5579795 (Actin depolymerizing factor) in Aedes aegypti

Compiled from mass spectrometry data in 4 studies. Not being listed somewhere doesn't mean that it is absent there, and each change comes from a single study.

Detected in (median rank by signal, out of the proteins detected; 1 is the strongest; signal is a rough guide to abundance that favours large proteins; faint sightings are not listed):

midgut | #73 of 2900 (1 study)
Aag-2 cells | #58 of 1400 (1 study)
Aag-2 cells (Aedes aegypti with Chikungunya virus) | #76 of 1300 (1 study)
larva | #69 of 860 (1 study)
adult female | #85 of 450 (1 study)
testis (Aedes aegypti with Wolbachia pipientis) | #210 of 2400 (1 study)
embryo (Aedes aegypti with Wolbachia pipientis) | #190 of 1000 (1 study)